**ABCF1 ATP-binding cassette sub-family F member 1 in Homo sapiens (entries 1 to 272 of 1089)**

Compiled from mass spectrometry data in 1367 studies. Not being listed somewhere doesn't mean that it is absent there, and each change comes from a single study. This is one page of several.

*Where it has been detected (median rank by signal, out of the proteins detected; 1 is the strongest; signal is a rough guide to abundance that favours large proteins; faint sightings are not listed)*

• MCF7 and T47D cells  #200 of 7400 (1 study)
• MEL202 R625G-DEG cells  #210 of 7900 (1 study)
• JJN-3 cells  #240 of 8400 (1 study)
• LM2 cells  #290 of 7400 (1 study)
• HEK293 Flp-In cells  #340 of 8400 (1 study)
• A673 cells  #300 of 5900 (2 studies, 45 to 550)
• 1BR3-hTERT cells  #340 of 7400 (1 study)
• embryoid bodies  #340 of 7200 (1 study)
• SCC13 cells  #270 of 4400 (1 study)
• osteosarcoma cells  #350 of 7100 (1 study)
• Hep3B2.1-7 cells  #340 of 6600 (1 study)
• OCI-Ly1 cells  #410 of 7900 (1 study)
• GSC456 glioblastoma stem cells  #390 of 7000 (1 study)
• Huh7 cells (Homo sapiens with MERS coronavirus)  #390 of 6900 (1 study)
• giant cell tumor of bone cells  #400 of 7000 (1 study)
• KBM-7 cells  #420 of 7500 (1 study)
• RC-K8 cells  #430 of 7800 (1 study)
• WM-266-4 cells  #240 of 2500 (1 study)
• SNU-C5 cells (Homo sapiens with Escherichia coli)  #470 of 9100 (1 study)
• AC16 cells (Homo sapiens with Severe acute respiratory syndrome coronavirus 2)  #320 of 4400 (1 study)
• 293T cells (Homo sapiens with Severe acute respiratory syndrome coronavirus 2)  #430 of 7600 (1 study)
• SW1990 cells  #420 of 7000 (1 study)
• CHME3 cells  #310 of 3800 (1 study)
• UPMD2 cells  #280 of 3200 (1 study)
• MDA-MB-468 cells  #380 of 5600 (5 studies, 240 to 810)
• UPMM3 cells  #290 of 3200 (1 study)
• RD cells (Homo sapiens with Enterovirus A71)  #260 of 2600 (1 study)
• SK-N-SH cells (Homo sapiens with Severe acute respiratory syndrome coronavirus 2)  #350 of 4600 (1 study)
• 92-1 cells  #280 of 2900 (1 study)
• KMS-34 cells  #360 of 4700 (1 study)
• 1321N1 cells  #540 of 11000 (1 study)
• KG-1 cells  #410 of 6000 (1 study)
• Flp-In T-REx 293 cells  #480 of 8300 (1 study)
• HK-2 cells (Homo sapiens with Severe acute respiratory syndrome coronavirus 2)  #350 of 4300 (1 study)
• RERF-LC-KJ cells  #310 of 3300 (1 study)
• SNU-C5 cells  #490 of 8000 (1 study)
• lymphoblastoid cells  #330 of 3600 (2 studies, 280 to 380)
• lymphoma cell lines  #530 of 9100 (1 study)
• CaOV3 cells  #400 of 5000 (1 study)
• Hs 578T cells  #430 of 5600 (2 studies, 370 to 490)
• HFFF-TERT fibroblasts (Homo sapiens with Human betaherpesvirus 5)  #480 of 7000 (2 studies, 310 to 660)
• SaOS-2 cells  #480 of 7000 (1 study)
• SNU-423 cells  #470 of 6600 (1 study)
• urothelial cells (Homo sapiens with BK polyomavirus)  #500 of 7500 (1 study)
• stem cell-derived cerebral organoids  #440 of 5600 (1 study)
• urothelial cells  #510 of 7500 (1 study)
• HFFF2 cells (Homo sapiens with Human betaherpesvirus 5)  #480 of 6800 (1 study)
• Mono-Mac-6 cells  #460 of 6000 (1 study)
• MM6 cells  #460 of 5900 (1 study)
• OCI cells  #320 of 2900 (1 study)
• T2 cells  #410 of 4700 (1 study)
• Expi293F cells  #350 of 3400 (1 study)
• MFM223 and MDA-MB-231 cells  #520 of 6900 (1 study)
• luminal progenitor cells  #470 of 5800 (1 study)
• UT-7 cells  #470 of 5900 (1 study)
• ovarian clear cell carcinoma cells  #490 of 6100 (1 study)
• EOL-1 cells  #480 of 5900 (1 study)
• naive pluripotent stem cells  #410 of 4300 (1 study)
• NCI-H929 cells  #590 of 8500 (1 study)
• ERα-CALUX cells  #440 of 4700 (1 study)
• MD55A3 cells  #560 of 7700 (1 study)
• H1299 cells  #550 of 7300 (3 studies, 550 to 660)
• UPMM2 cells  #360 of 3000 (1 study)
• MUTZ-3 cells  #420 of 4200 (1 study)
• HFFF-TERT fibroblasts (Homo sapiens with human cytomegalovirus)  #500 of 5800 (1 study)
• NCI-H1568 cells  #560 of 7200 (1 study)
• U937 cells  #490 of 5400 (6 studies, 320 to 1000)
• NCI-H660 cells  #650 of 9500 (1 study)
• SET-2 cells  #520 of 5900 (1 study)
• A1847 cells  #450 of 4400 (1 study)
• fibroblasts (Homo sapiens with Murine respirovirus)  #590 of 7300 (1 study)
• renal proximal tubular epithelial cells (Homo sapiens with BK polyomavirus)  #600 of 7500 (1 study)
• placenta barrier model  #580 of 7000 (1 study)
• A549 cells (Homo sapiens with Simian adenovirus Y25 with Severe acute respiratory syndrome coronavirus 2)  #560 of 6400 (1 study)
• CD34+ hematopoietic stem/progenitor cells  #580 of 7000 (1 study)
• NALM-6 cells  #630 of 8100 (1 study)
• U1 cells (Homo sapiens with Human immunodeficiency virus 1)  #560 of 6400 (1 study)
• Patu-T cells  #370 of 2800 (1 study)
• OVCAR-3 cells  #600 of 7300 (3 studies, 440 to 900)
• MRC-5 cells (Homo sapiens with Simian adenovirus Y25 with Severe acute respiratory syndrome coronavirus 2)  #540 of 5900 (1 study)
• MOLT-4 cells  #520 of 5600 (2 studies, 420 to 630)
• NIH:OVCAR-3 cells  #500 of 4900 (1 study)
• renal proximal tubular epithelial cells  #610 of 7500 (1 study)
• embryonic stem cells  #600 of 7100 (6 studies, 250 to 1300)
• HFE145 cells  #350 of 2400 (1 study)
• TEX cells  #590 of 6800 (1 study)
• PL-21 cells  #550 of 5700 (1 study)
• urothelial tumoroids  #450 of 3800 (1 study)
• Ewing sarcoma xenograft tumors (Homo sapiens with Mus musculus)  #550 of 5600 (1 study)
• OCI-AML2 cells  #530 of 5200 (2 studies, 460 to 610)
• SW480 and SW620 cells  #450 of 3700 (1 study)
• iPSC-derived neural cells  #670 of 8300 (1 study)
• kidney tubular epithelial cells  #720 of 9200 (1 study)
• KG-1a cells  #580 of 6000 (1 study)
• cancer cell lines  #630 of 6900 (2 studies, 390 to 870)
• DAOY cells  #590 of 5900 (2 studies, 520 to 650)
• cultured cancer cells  #700 of 8300 (1 study)
• HEL92.1.7 cells  #580 of 5800 (1 study)
• osteoblasts  #650 of 7100 (1 study)
• AC16 cells  #620 of 6500 (2 studies, 600 to 640)
• K562 cells  #590 of 5900 (24 studies, middle half 470 to 690)
• T-REx-293 cells  #670 of 7100 (2 studies, 520 to 820)
• LM3 cells  #580 of 5300 (1 study)
• tumor  #630 of 6200 (1 study)
• hESC-derived organoids  #680 of 7200 (1 study)
• MDA-MB-231-LM2 cells  #610 of 5600 (1 study)
• mammary xenograft tumor (Homo sapiens with Mus musculus)  #730 of 8100 (1 study)
• Huh7 cells (Homo sapiens with Severe acute respiratory syndrome coronavirus 2)  #630 of 5900 (2 studies, 600 to 660)
• PC-3 and PC-3M cells  #430 of 2600 (1 study)
• trophectoderm-like cells  #780 of 8600 (1 study)
• HLE-B3 cells  #570 of 4600 (1 study)
• Caco-2 cells (Homo sapiens with Severe acute respiratory syndrome coronavirus 2)  #600 of 5100 (4 studies, 440 to 760)
• QBI-293 cells  #710 of 7000 (1 study)
• Flp-In 293 cells  #740 of 7700 (1 study)
• OVCAR-8 cells  #660 of 6000 (3 studies, 200 to 710)
• QH cells  #510 of 3500 (1 study)
• A431/CCKBR cells  #510 of 3500 (1 study)
• SK-BR-3 cells  #640 of 5600 (3 studies, 530 to 1100)
• OECM-1 cells  #700 of 6700 (1 study)
• 293T cells  #630 of 5400 (2 studies, 450 to 820)
• iPSC-derived neuronal cells  #760 of 7600 (1 study)
• HFFF2 cells  #710 of 6700 (1 study)
• PLB-985 cells  #660 of 5900 (1 study)
• NB1 cells  #790 of 8300 (2 studies, 670 to 920)
• iPS cells  #500 of 3400 (5 studies, 390 to 580)
• MO3.13 cells  #430 of 2400 (2 studies, 270 to 590)
• pluripotent stem cells  #660 of 5600 (1 study)
• WM239A cells  #740 of 7200 (1 study)
• low-grade serous ovarian cancer cells  #510 of 3400 (1 study)
• H1688 cells  #410 of 2200 (1 study)
• SH-SY5Y cells  #740 of 7100 (15 studies, middle half 540 to 980)
• MEG-01 cells  #760 of 7300 (2 studies, 710 to 800)
• Ramos cells  #590 of 4500 (5 studies, 280 to 1200)
• JeKo-1 cells  #660 of 5500 (1 study)
• iPSC-derived midbrain progenitor cells  #720 of 6700 (1 study)
• RPMI-8226 cells  #620 of 4900 (3 studies, 260 to 710)
• iPSC-derived retinal pigment epithelium  #780 of 7600 (1 study)
• HFFF-TERT fibroblasts  #740 of 6900 (2 studies, 600 to 880)
• trophoblast stem cells  #650 of 5200 (2 studies, 380 to 920)
• OV81.2 cells  #760 of 7200 (1 study)
• A549 cells (Homo sapiens with Human adenovirus C serotype 5)  #670 of 5600 (1 study)
• SKM-1 cells  #700 of 6000 (1 study)
• LUHMES cells  #620 of 4700 (2 studies, 560 to 670)
• SD-1 cells  #680 of 5700 (1 study)
• HaCaT cells (Homo sapiens with Human alphaherpesvirus 1)  #690 of 5800 (1 study)
• lentoid bodies  #840 of 8700 (1 study)
• enteroids  #720 of 6300 (1 study)
• SCaBER cells  #670 of 5400 (1 study)
• induced pluripotent stem cells  #760 of 7000 (20 studies, middle half 580 to 1000)
• HFFF-TERT fibroblasts (Homo sapiens with Vaccinia virus)  #770 of 6900 (2 studies, 610 to 920)
• OMM2.3 cells  #530 of 3300 (1 study)
• OCI-AML5 cells  #710 of 5900 (1 study)
• WPMY-1 cells  #520 of 3100 (1 study)
• HAP1 cells  #780 of 7000 (12 studies, middle half 460 to 1000)
• GP2d cells  #740 of 6200 (1 study)
• HL-60 cells  #640 of 4600 (6 studies, 190 to 810)
• COR-L24 cells  #880 of 8500 (1 study)
• D283 Med cells  #930 of 9600 (1 study)
• WaGa cells (Homo sapiens with Merkel cell polyomavirus)  #620 of 4200 (1 study)
• SUM159PT cells  #710 of 5600 (5 studies, 360 to 1200)
• pancreatic stellate cells  #620 of 4200 (1 study)
• SK-N-BE(2) cells (Homo sapiens with Human alphaherpesvirus 3)  #720 of 5600 (1 study)
• glioma stem cells  #800 of 7000 (3 studies, 680 to 890)
• fibroblasts (Homo sapiens with human cytomegalovirus)  #780 of 6600 (1 study)
• GAMG cells  #800 of 7000 (2 studies, 630 to 980)
• HepAD38 cells  #640 of 4400 (1 study)
• SUIT-2.028 cells  #400 of 1700 (1 study)
• SK-N-BE(2) cells  #790 of 6600 (2 studies, 660 to 910)
• MNT-1 cells  #740 of 5800 (2 studies, 420 to 1100)
• P12-ICHIKAWA cells  #560 of 3300 (1 study)
• neural stem cells  #900 of 8400 (2 studies, 840 to 960)
• HPB-ALL cells  #560 of 3200 (1 study)
• LP-1 cells  #890 of 8100 (1 study)
• HT-1080 cells  #700 of 5000 (5 studies, 520 to 1800)
• fibroblasts (Homo sapiens with Human betaherpesvirus 5)  #820 of 6900 (1 study)
• Merkel cell carcinoma xenograft tumor (Homo sapiens with Mus musculus)  #1000 of 11000 (1 study)
• NB4 cells  #700 of 4900 (2 studies, 540 to 860)
• lung adenocarcinoma cells  #840 of 7100 (2 studies, 530 to 1100)
• hTERT RPE-1 cells  #840 of 7100 (3 studies, 620 to 1200)
• HCCLM3 cells  #760 of 5800 (1 study)
• CHP-212 cells  #440 of 1900 (1 study)
• Kasumi-1 cells  #670 of 4500 (3 studies, 260 to 730)
• HepG2 cells  #770 of 5800 (21 studies, middle half 580 to 890)
• Huh7 cells (Homo sapiens with SARS coronavirus)  #810 of 6500 (1 study)
• OCI-AML3 cells  #660 of 4300 (3 studies, 480 to 1200)
• prostate cancer organoids  #850 of 7100 (1 study)
• tumor pericytes  #760 of 5600 (1 study)
• SIG-M5 cells  #770 of 5800 (1 study)
• LS180 cells  #1100 of 11000 (1 study)
• HEK293 cells  #760 of 5500 (51 studies, middle half 580 to 930)
• blood serum  #370 of 1300 (1 study)
• MDA-MB-231 cells  #680 of 4500 (37 studies, middle half 490 to 980)
• A549 cells (Homo sapiens with Influenza A virus)  #860 of 7100 (4 studies, 780 to 900)
• LNCaP-abl cells  #440 of 1900 (1 study)
• ML-2 cells  #780 of 5800 (1 study)
• K029A cells  #840 of 6600 (1 study)
• JHOC-5 cells  #860 of 6900 (2 studies, 760 to 980)
• NBL-S cells  #650 of 3900 (1 study)
• MOLM-13 cells  #730 of 4800 (4 studies, 600 to 820)
• acute myeloid leukemia cells  #690 of 4300 (1 study)
• KM12 cells  #780 of 5500 (2 studies, 580 to 970)
• skin-derived mast cells  #670 of 4100 (1 study)
• U2OS cells  #730 of 4800 (20 studies, middle half 540 to 980)
• AML cells  #810 of 5800 (4 studies, 300 to 2200)
• HMy2.C1R cells  #930 of 7700 (1 study)
• BT-549 cells  #820 of 5900 (4 studies, 400 to 1400)
• HUVEC-CS cells  #820 of 5900 (1 study)
• KURAMOCHI cells  #760 of 5100 (1 study)
• Panc-1 cells  #800 of 5600 (8 studies, middle half 550 to 880)
• naive T cells  #790 of 5400 (1 study)
• metastatic pancreatic ductal adenocarcinoma tumor  #900 of 7000 (1 study)
• iPSC-derived cardiac cells  #900 of 6800 (1 study)
• HT-29 cells  #920 of 7100 (6 studies, 180 to 1500)
• RS4;11 cells  #830 of 5800 (1 study)
• OMM2.5 cells  #630 of 3400 (1 study)
• SW620 cells  #880 of 6500 (5 studies, 840 to 1100)
• MRC-5 cells  #750 of 4700 (2 studies, 610 to 880)
• NCI-H1975 cells  #810 of 5500 (2 studies, 720 to 900)
• LX-2 cells  #930 of 7300 (2 studies, 730 to 1100)
• Huh1 cells  #840 of 5900 (2 studies, 450 to 1200)
• bone marrow mesenchymal stem cells  #810 of 5500 (2 studies, 600 to 1000)
• testis  #830 of 5700 (1 study)
• SKOV3-IP1 cells  #870 of 6300 (1 study)
• mesenchymal stem cells  #760 of 4800 (4 studies, 470 to 1300)
• SW480 cells  #900 of 6700 (8 studies, middle half 880 to 1200)
• OPM-2 cells  #990 of 8100 (1 study)
• KARPAS-45 cells  #640 of 3400 (1 study)
• spleen  #630 of 3200 (1 study)
• retinal pigment epithelium  #940 of 7100 (1 study)
• CD4+ T cells  #800 of 5200 (4 studies, 560 to 1400)
• LNCaP cells  #860 of 6000 (7 studies, 640 to 1700)
• high-grade glioma  #660 of 3500 (2 studies, 190 to 1100)
• iPSC-derived myoblasts  #850 of 5700 (1 study)
• KM12L4a cells  #840 of 5600 (1 study)
• TIG-3 cells  #920 of 6700 (1 study)
• ME-1 cells  #860 of 5800 (1 study)
• KYSE-270 cells  #1000 of 8300 (1 study)
• neural progenitor cells  #920 of 6500 (4 studies, 380 to 1200)
• iPSC-derived cardiomyocyte differentiation culture  #750 of 4400 (1 study)
• conventional CD4+ T cells  #620 of 3000 (1 study)
• ES-2 cells  #790 of 4800 (1 study)
• MV4-11 cells  #910 of 6300 (6 studies, 650 to 1100)
• H441 cells  #1000 of 7700 (2 studies, 910 to 1100)
• SK-MEL-147 cells  #1000 of 8000 (1 study)
• SCC61 cells  #660 of 3300 (1 study)
• pancreatic cancer cells  #960 of 7000 (2 studies, 710 to 1200)
• C-28/I2 cells  #710 of 3800 (1 study)
• Calu-3 cells (Homo sapiens with Severe acute respiratory syndrome coronavirus 2)  #990 of 7400 (4 studies, 480 to 1300)
• A549-ACE2 cells  #870 of 5700 (3 studies, 330 to 1500)
• OE33 cells  #780 of 4600 (2 studies, 440 to 1100)
• NLF cells  #690 of 3600 (1 study)
• A549-ACE2 cells (Homo sapiens with Severe acute respiratory syndrome coronavirus 2)  #870 of 5700 (3 studies, 310 to 1500)
• CD4+CCR6+ T cells  #820 of 5000 (1 study)
• PNT1A cells  #840 of 5300 (1 study)
• endothelial cells  #760 of 4300 (1 study)
• SU-DIPGXIII cells  #600 of 2600 (1 study)
• MKN45 cells  #580 of 2400 (1 study)
• LN-18 cells  #550 of 2300 (1 study)
• EGI-1 cells  #890 of 5800 (1 study)
• HEL cells  #870 of 5500 (1 study)
• BT-474 cells  #900 of 5800 (4 studies, 720 to 920)
• OV231 cells  #1000 of 7200 (1 study)
• SK-MEL-239 cells  #810 of 4700 (1 study)
• NCI-H2030 cells  #890 of 5600 (2 studies, 790 to 990)
• CD8+ CAR-T cells  #950 of 6400 (1 study)
• HPNE cells  #830 of 4900 (1 study)
• neuroblastoma cells  #620 of 2700 (2 studies, 610 to 630)
• HBEC3-KT cells  #810 of 4600 (1 study)
• BT-20 cells  #930 of 6000 (2 studies, 680 to 1200)
• MM.1S cells  #900 of 5600 (8 studies, middle half 740 to 1200)
• proximal tubular epithelial cells  #960 of 6400 (1 study)
• U251 cells  #880 of 5400 (3 studies, 750 to 1300)